CTHT_0057640 – 60S ribosomal protein l33-like protein, Chaetomium thermophilum [G0SCL3]

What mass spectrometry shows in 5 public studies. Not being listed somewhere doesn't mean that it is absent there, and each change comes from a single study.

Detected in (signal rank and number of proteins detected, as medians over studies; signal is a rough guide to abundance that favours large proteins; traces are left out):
  cultured cells	no. 160 of 5000 (1 study)
  mycelium	no. 1500 of 3700 (1 study)

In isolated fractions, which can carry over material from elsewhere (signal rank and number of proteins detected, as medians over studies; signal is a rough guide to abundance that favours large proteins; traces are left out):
  cultured cells, high-molecular-weight SEC fractions	no. 84 of 3000 (1 study)

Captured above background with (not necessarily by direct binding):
  Naa15 pull-down vs untagged wild-type control [IgG-Sepharose TAP pull-outs from mycelium of Chaetomium thermophilum]: 4× (n=3)
  SND3-TwinStrep/CCDC47-FLAG pull-down vs wild-type control pull-down, both in the ribosome-pellet fraction [ribosome-pellet fraction of anti-FLAG pull-downs from Chaetomium thermophilum membranes]: 4× (n=4)